# rps18.L (40S ribosomal protein S18), Xenopus laevis [Q6NTT2]

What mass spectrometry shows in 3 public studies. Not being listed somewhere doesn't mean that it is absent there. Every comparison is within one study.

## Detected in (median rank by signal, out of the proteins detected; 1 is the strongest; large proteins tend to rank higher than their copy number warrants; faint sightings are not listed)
animal cap blastomeres: rank 120 of 740 (1 study)

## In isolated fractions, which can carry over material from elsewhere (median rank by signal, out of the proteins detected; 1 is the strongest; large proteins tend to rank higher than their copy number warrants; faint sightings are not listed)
egg extract, sucrose gradient fraction: rank 45 of 2000 (1 study)
D11 blastomere, aspirated subcellular portion: rank 90 of 1200 (1 study)